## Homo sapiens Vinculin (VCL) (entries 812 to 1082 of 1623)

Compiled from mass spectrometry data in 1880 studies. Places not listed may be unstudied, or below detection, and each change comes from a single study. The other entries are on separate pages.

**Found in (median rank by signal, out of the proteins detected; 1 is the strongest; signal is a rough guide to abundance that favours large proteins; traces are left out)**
- PEO1 cells: #910 of 6300 (1 study)
- articular cartilage: #290 of 630 (3 studies, 170 to 290)
- jejunal enterocytes: #920 of 6200 (1 study)
- MEG-01 cells: #1000 of 7300 (2 studies, 620 to 1400)
- hepatocytes: #700 of 3500 (7 studies, 330 to 1200)
- iPSC-derived microglia: #820 of 4800 (4 studies, 400 to 1400)
- SK-N-BE(2) cells (Homo sapiens with Human alphaherpesvirus 3): #890 of 5600 (1 study)
- cerebral cortex: #880 of 5500 (5 studies, 340 to 1800)
- regulatory T cells: #670 of 3100 (1 study)
- brain capillary: #240 of 390 (1 study)
- A375R cells: #920 of 5600 (1 study)
- SK-N-BE(2) cells: #990 of 6600 (2 studies, 900 to 1100)
- Huh7 cells (Homo sapiens with Zika virus): #520 of 1800 (1 study)
- OCI-AML3 cells: #810 of 4300 (3 studies, 300 to 820)
- nucleus pulposus: #360 of 830 (1 study)
- OMM2.5 cells: #720 of 3400 (1 study)
- brain organoids (Homo sapiens with Oropouche virus): #900 of 5200 (1 study)
- iPSC-derived midbrain dopaminergic neurons: #1000 of 6800 (2 studies, 560 to 1500)
- neuroblastoma cells: #500 of 1600 (3 studies, 51 to 600)
- brainstem: #800 of 4000 (1 study)
- prostate cancer organoids: #1100 of 7100 (1 study)
- lymphoblastoid cells: #770 of 3600 (2 studies, 120 to 1400)
- H460 cells: #890 of 4800 (2 studies, 800 to 970)
- LN-18 cells: #610 of 2300 (1 study)
- cerebellar cortex: #500 of 1500 (1 study)
- oocytes: #570 of 1900 (1 study)
- intervertebral disc: #490 of 1400 (1 study)
- frontal cortex: #780 of 3500 (6 studies, 470 to 2100)
- embryo: #450 of 1200 (1 study)
- iPSC-derived dopaminergic neurons: #1200 of 8800 (1 study)
- 451Lu cells: #840 of 4000 (1 study)
- ventricular zone: #680 of 2600 (1 study)
- lung fibroblasts on scaffold: #260 of 390 (1 study)
- HSB-2 cells: #770 of 3300 (1 study)
- Huh7 cells (Homo sapiens with Poliovirus): #570 of 1800 (1 study)
- follicular fluid: #420 of 980 (1 study)
- OE19 cells: #770 of 3200 (1 study)
- differentiated neurons: #780 of 3200 (1 study)
- diffuse intrinsic pontine glioma cells: #850 of 3800 (1 study)
- B cells: #750 of 2900 (3 studies, 57 to 750)
- microglia: #1200 of 7200 (1 study)
- umbilical cord blood: #660 of 2200 (1 study)
- amniotic fluid cells: #590 of 1800 (3 studies, 220 to 630)
- white matter: #780 of 3100 (4 studies, 330 to 1100)
- NLF cells: #840 of 3600 (1 study)
- hepatocyte spheroids: #800 of 3200 (3 studies, 540 to 840)
- Merkel cell carcinoma xenograft tumor (Homo sapiens with Mus musculus): #1500 of 11000 (1 study)
- circulating osteoprogenitor cells: #760 of 2900 (1 study)
- cortical neurons: #670 of 2200 (1 study)
- patient-derived glioblastoma cells: #930 of 4100 (1 study)
- 2-cell embryo: #1100 of 6100 (1 study)
- skin dermal-epidermal junction: #450 of 920 (1 study)
- 1411H cells: #680 of 2100 (1 study)
- primary hepatocytes: #1000 of 4900 (3 studies, 430 to 1200)
- T-ALL cells: #1300 of 7500 (1 study)
- mammary xenograft tumor (Homo sapiens with Mus musculus): #1400 of 8100 (1 study)
- chronic lymphocytic leukemia cells: #960 of 3800 (3 studies, 520 to 1000)
- chorionic villus: #400 of 680 (1 study)
- CHP-212 cells: #680 of 1900 (1 study)
- C3A cells: #920 of 3400 (1 study)
- bronchoalveolar lavage fluid (Homo sapiens with Severe acute respiratory syndrome coronavirus 2): #430 of 720 (1 study)
- H1944 cells: #820 of 2700 (1 study)
- temporal lobe: #990 of 3800 (1 study)
- temporal cortex: #1100 of 4800 (2 studies, 760 to 1500)
- frontal lobe: #890 of 3000 (1 study)
- NUGC-4 cells: #800 of 2300 (1 study)
- NBL-S cells: #1000 of 3900 (1 study)
- RPMI-8226 cells: #1300 of 6200 (2 studies, 940 to 1700)
- medulla oblongata: #920 of 2900 (1 study)
- urine: #670 of 1500 (7 studies, 290 to 1400)
- NP/inner annulus fibrosus: #540 of 990 (1 study)
- C1R cells: #820 of 2200 (1 study)
- MKL-1 cells (Homo sapiens with Merkel cell polyomavirus): #1100 of 3900 (1 study)
- germinal vesicle oocytes: #1400 of 6000 (1 study)
- aqueous humor: #690 of 1500 (2 studies, 510 to 860)
- VCaP cells: #1400 of 6300 (2 studies, 970 to 1900)
- cerebellar white matter: #540 of 890 (1 study)
- telencephalic organoids: #1400 of 5900 (1 study)
- HSC-6 cells: #1000 of 3200 (1 study)
- BE(2)-C cells: #1300 of 5400 (2 studies, 1000 to 1700)
- inner annulus fibrosus: #580 of 970 (1 study)
- substantia nigra: #1300 of 5000 (2 studies, 1200 to 1500)
- SCC-25 cells: #1100 of 3300 (1 study)
- sperm: #1300 of 5000 (5 studies, 490 to 4500)
- CuFi-5 cells: #1200 of 3700 (1 study)
- cerebellum: #1200 of 3700 (5 studies, 490 to 1500)
- spinal cord: #560 of 820 (1 study)
- cerebrospinal fluid: #670 of 1200 (2 studies, 420 to 920)
- cultured adipocytes: #1500 of 6000 (1 study)
- skeletal muscle organoids: #630 of 920 (1 study)
- Huh7 cells (Homo sapiens with Dengue virus): #910 of 1800 (1 study)
- intervertebral disc (Homo sapiens with Mycobacterium tuberculosis): #790 of 1400 (1 study)
- blastocyst: #1600 of 5800 (1 study)
- PeTa cells: #1300 of 3700 (1 study)
- HBLAK cells: #1100 of 2400 (1 study)
- hematopoietic stem cells: #1300 of 3500 (1 study)
- CD8+ T cell clones: #1200 of 2800 (1 study)
- double-positive cells: #1700 of 5800 (1 study)
- middle temporal gyrus: #1300 of 3200 (1 study)
- gingival epithelial cells: #780 of 1100 (1 study)
- OMM2.3 cells: #1400 of 3300 (1 study)
- LUHMES cells: #1700 of 4700 (2 studies, 1200 to 2100)
- AMO-1 cells: #1600 of 3900 (2 studies, 1300 to 1900)
- amygdala: #1000 of 1700 (1 study)
- neurons: #2000 of 5800 (1 study)
- SeAx cells: #1500 of 3500 (1 study)
- MOLT-16 cells: #1500 of 3400 (1 study)
- dentate gyrus: #1900 of 4900 (1 study)
- sensorimotor cortex: #1500 of 3200 (1 study)
- MM.1S cells: #2100 of 6400 (6 studies, 76 to 4300)
- IMR-32 cells: #1500 of 3200 (1 study)
- WaGa cells (Homo sapiens with Merkel cell polyomavirus): #1800 of 4200 (1 study)
- Jurkat cells: #2300 of 6800 (11 studies, middle half 1400 to 3600)
- CD8+ CAR-T cells: #2200 of 6400 (1 study)
- B-ALL cells: #1200 of 1800 (1 study)
- motor cortex: #1600 of 3000 (1 study)
- dental plaque (microbial community with Homo sapiens): #1600 of 2500 (1 study)
- Ramos cells: #2600 of 6600 (3 studies, 1800 to 3300)
- OPM-2 cells: #2900 of 8100 (1 study)
- MOLT-4 cells: #2400 of 5600 (2 studies, 1800 to 3000)
- CD4+ CAR-T cells: #2300 of 5100 (1 study)
- CCRF-CEM cells: #2000 of 3600 (1 study)
- intracellular in epithelial cells (Pseudomonas aeruginosa with Homo sapiens): #2200 of 4200 (1 study)
- SK-N-BE(2)-C cells: #2300 of 4700 (1 study)
- SUP-T1 cells: #1900 of 3100 (1 study)
- LP-1 cells: #4000 of 8100 (1 study)

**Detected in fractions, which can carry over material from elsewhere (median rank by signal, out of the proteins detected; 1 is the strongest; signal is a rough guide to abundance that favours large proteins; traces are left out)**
- appendix, lysosome-enriched fraction: #4 of 2100 (1 study)
- fibroblasts, cytosol (Homo sapiens with Murine respirovirus): #10 of 5900 (1 study)
- fibroblasts, cytosol: #11 of 6100 (1 study)
- H1703 cells, culture medium: #7 of 1100 (1 study)
- platelets, secretome: #12 of 1900 (1 study)
- Huh7 cells, culture medium: #11 of 1400 (1 study)
- fibroblasts, organelles (Homo sapiens with Murine respirovirus): #28 of 6700 (1 study)
- K562 cells, NP-40-soluble fraction: #28 of 5400 (1 study)
- SUIT-2 cells, culture medium: #17 of 1900 (1 study)
- fibroblasts, organelles: #37 of 6700 (1 study)
- HIPEC cells, extracellular vesicles: #22 of 2200 (1 study)
- hemodialysis filter membrane eluate, eluate: #15 of 1000 (1 study)
- HCA2 fibroblasts, cytosol: #9 of 300 (1 study)
- myotubes, culture medium: #27 of 2500 (1 study)
- HIPEC cells, extracellular vesicles (Homo sapiens with Human betaherpesvirus 5): #28 of 2300 (1 study)
- HPDE cells, culture medium: #26 of 2000 (1 study)
- trophectoderm stem cells, extracellular vesicles: #28 of 2300 (1 study)
- Huh7 cells, cytoplasm: #46 of 5700 (1 study)
- iPSC-derived astrocytes, extracellular vesicles: #37 of 3600 (1 study)
- cerebral cortex, microvessels: #48 of 6100 (1 study)
- iPSC-derived astrocytes, extracellular vesicles (Homo sapiens with JC polyomavirus): #38 of 3600 (1 study)
- aorta, heparin cation exchange peak: #30 of 1900 (1 study)
- H1650 cells, culture medium: #19 of 730 (1 study)
- placental mesenchymal stromal cells, extracellular vesicles: #21 of 880 (1 study)
- aorta, whole extract: #25 of 1200 (1 study)
- MIA PaCa-2 cells, soluble fraction: #32 of 2000 (1 study)
- NCI-H358 cells in decellularized lung scaffold, extracellular matrix extract (Homo sapiens with Rattus norvegicus): #41 of 3000 (1 study)
- induced pluripotent stem cells, culture medium: #30 of 1600 (1 study)
- LS1034 cells, culture medium: #59 of 5700 (1 study)
- MDA-MB-468 cells, culture medium: #39 of 2400 (1 study)
- fibroblasts, nucleus (Homo sapiens with Murine respirovirus): #65 of 6600 (1 study)
- foreskin fibroblasts, cytoplasm: #62 of 5900 (1 study)
- brain microvascular endothelial cells, culture medium: #34 of 1700 (1 study)
- LN-308 cells, culture medium: #27 of 1100 (1 study)
- MDA-MB-231 cells, sheddome supernatant: #38 of 2100 (1 study)
- HNSCC cell lines, culture medium: #46 of 3000 (1 study)
- metastatic melanoma tissue, extracellular vesicles: #66 of 6000 (1 study)
- carotid atherosclerotic plaque, extracellular vesicles: #27 of 980 (2 studies, 21 to 33)
- DiFi cells, supermeres: #28 of 1100 (2 studies, 13 to 44)
- fibroblasts, nucleus: #72 of 6600 (1 study)
- stem cells from human exfoliated deciduous teeth, culture medium: #41 of 2100 (1 study)
- leukocyte- and platelet-rich fibrin, culture medium: #27 of 900 (1 study)
- PANC-1 cells, extracellular vesicles: #47 of 2500 (1 study)
- HUVEC, culture medium: #53 of 3100 (1 study)
- blood vessel organoids, secretome: #22 of 510 (1 study)
- MDA-MB-231 cells, culture medium: #51 of 2700 (3 studies, 20 to 75)
- PANC-1 cells, culture medium: #46 of 2200 (2 studies, 36 to 57)
- iPSC-derived astrocytes, culture medium: #56 of 3100 (1 study)
- Man-13 embryonic stem cells, culture medium: #48 of 2300 (1 study)
- dental pulp stem cells, culture medium: #48 of 2300 (1 study)
- DOK cells, migrasomes: #48 of 2300 (1 study)
- MOLM-14 cells, extracellular vesicles: #54 of 2800 (1 study)
- cancer-associated myofibroblasts, culture medium: #33 of 1000 (1 study)
- PC-3 cells, extracellular vesicles: #33 of 1000 (3 studies, 23 to 48)
- platelets, extracellular vesicles: #25 of 570 (2 studies, 8 to 42)
- glioblastoma cells, culture medium: #56 of 2300 (2 studies, 34 to 77)
- H2228 cells, culture medium: #43 of 1300 (1 study)
- pancreatic stellate cells, culture medium: #55 of 2100 (1 study)
- podocytes, integrin adhesion complexes: #20 of 280 (1 study)
- H522 cells, culture medium: #43 of 1300 (1 study)
- lung microvascular endothelial cells, culture medium: #21 of 300 (1 study)
- WI-26 fibroblasts, culture medium: #55 of 2000 (1 study)
- stomach, ultrafiltrate below 10 kDa: #51 of 1700 (1 study)
- aorta, anion exchange late peak: #43 of 1200 (1 study)
- neutrophils, cytosol: #42 of 980 (2 studies, 33 to 50)
- N/TERT keratinocytes, culture medium: #37 of 740 (1 study)
- skin, cellular extract: #53 of 1500 (1 study)
- IMR-90 cells, culture medium: #23 of 270 (1 study)
- MIA PaCa-2 cells, culture medium: #74 of 2500 (3 studies, 36 to 150)
- bronchoalveolar lavage fluid, depleted of abundant proteins: #63 of 1700 (1 study)
- 3D bone model, culture medium: #74 of 2300 (1 study)
- BJ fibroblasts, protein aggregates: #60 of 1500 (1 study)
- medulloblastoma cell lines, extracellular vesicles: #21 of 180 (1 study)
- PC-3 cells, membranes: #110 of 4600 (1 study)
- aorta, anion exchange early peak: #54 of 1200 (1 study)
- AsPC-1 cells, culture medium: #58 of 1300 (1 study)
- amniotic epithelial cells, culture medium: #49 of 890 (1 study)
- HEK293 cells, soluble fraction: #110 of 4300 (1 study)
- RPE-1 cells, culture medium: #34 of 410 (1 study)
- pancreatic ductal adenocarcinoma cells, secretome: #93 of 3100 (1 study)
- lung, soluble fraction: #80 of 2300 (1 study)
- nasal epithelial cells, mucus: #110 of 4000 (1 study)
- bone marrow mesenchymal stromal cells, culture medium: #75 of 1900 (1 study)
- pancreatic cancer cell lines, culture medium: #72 of 1800 (1 study)
- HBEC3-KT cells, culture medium: #37 of 460 (1 study)
- HEK293 cells, culture medium: #76 of 1900 (2 studies, 51 to 100)
- H1975 cells, culture medium: #54 of 920 (2 studies, 35 to 72)
- atherosclerotic plaque, culture medium: #40 of 470 (1 study)
- endothelial cell-pericyte junctions, cell-cell junctions: #48 of 630 (1 study)
- HCT116 cells, cytoplasm: #100 of 3000 (2 studies, 40 to 170)
- adipocytes, culture medium: #76 of 1600 (1 study)
- LAPC-4 cells, extracellular vesicles: #140 of 5600 (1 study)
- vascular smooth muscle cells, extracellular vesicles: #92 of 2300 (2 studies, 57 to 130)
- virions (Human betaherpesvirus 5 with Homo sapiens): #92 of 2300 (2 studies, 47 to 140)
- placenta, extracellular matrix: #64 of 1100 (1 study)
- prostate cancer cells, culture medium: #120 of 3600 (2 studies, 61 to 170)
- HS-5 cells, culture medium: #85 of 1900 (1 study)
- brain microvessels, microvessels: #79 of 1600 (1 study)
- aortic valve, extracellular vesicles: #60 of 900 (1 study)
- bronchial epithelial cells, mucus: #130 of 4000 (1 study)
- fibroblasts, culture medium: #46 of 510 (2 studies, 36 to 55)
- amniotic mesenchymal stem cells, culture medium: #63 of 970 (1 study)
- dermis, salt-extractable matrix: #52 of 640 (1 study)
- DiFi cells, extracellular nanoparticles: #78 of 1300 (1 study)
- LoVo cells, culture medium: #100 of 2100 (1 study)
- IMR-90 cells, soluble fraction: #180 of 7100 (1 study)
- H1299 cells, extracellular vesicles: #57 of 640 (1 study)
- hTERT-RPE1 cells, culture medium: #53 of 540 (1 study)
- kidney tubulointerstitium, cellular fraction: #100 of 2000 (1 study)
- HBEC34-KT cells, culture medium: #87 of 1400 (1 study)
- engineered vascular tissue, soluble extract: #210 of 8100 (1 study)
- MCF-7 cells, extracellular vesicles: #110 of 2000 (3 studies, 83 to 230)
- glomerulus, cellular fraction: #120 of 2300 (1 study)
- SW1573 cells, culture medium: #77 of 970 (1 study)
- trophectoderm stem cells, cell surface: #79 of 1000 (1 study)
- platelet releasate, secreted proteins: #33 of 170 (1 study)
- HPDE H6c7 cells, culture medium: #57 of 510 (1 study)
- mesenchymal stromal cells, extracellular vesicles: #120 of 2200 (1 study)
- MEG-01 cells, secretome: #120 of 2300 (1 study)
- osteochondral explant culture medium, culture medium: #55 of 450 (1 study)
- HCC4006 cells, culture medium: #76 of 850 (1 study)
- RPE-1 cells, cell-derived extracellular matrix: #92 of 1200 (1 study)
- cerebrospinal fluid, extracellular vesicles: #58 of 470 (1 study)
- endothelial cells, soluble fraction: #62 of 530 (1 study)
- IMR-90 cells, lysosomes: #98 of 1300 (1 study)
- brain microvascular endothelial cells, extracellular vesicles: #110 of 1500 (3 studies, 30 to 270)
- K562 cells, lysosomal insoluble fraction: #170 of 3600 (1 study)
- vascular smooth muscle cells, extracellular matrix: #61 of 480 (1 study)
- MCF10A cells, extracellular vesicles: #91 of 1000 (3 studies, 89 to 320)
- dermal fibroblasts, culture medium: #110 of 1500 (2 studies)
- blood plasma, extracellular vesicles: #81 of 780 (10 studies, middle half 67 to 110)
- HCC4011 cells, culture medium: #85 of 850 (1 study)
- KM12L4a cells, culture medium: #150 of 2700 (1 study)
- A549 cells, culture medium: #160 of 2900 (2 studies, 150 to 170)
- HEK293 cells, cytosol: #140 of 2200 (2 studies)
- mesenchymal stem cells, culture medium: #92 of 950 (1 study)
- HEK293T cells, microsomes: #240 of 6400 (1 study)
- blood, depleted of abundant proteins: #84 of 710 (1 study)
- skin, soluble ECM extract: #83 of 700 (1 study)
- MDA-MB-231 cells, cytosol: #210 of 4200 (1 study)
- H69AR cells, membranes: #92 of 830 (1 study)
- endometrial stromal cells, culture medium: #60 of 340 (2 studies, 17 to 100)
- fallopian tube, extracellular matrix-enriched fraction: #36 of 120 (1 study)
- cancer-associated fibroblasts, culture medium: #69 of 440 (1 study)
- 16HBE14o- cells, extracellular vesicles: #110 of 1200 (1 study)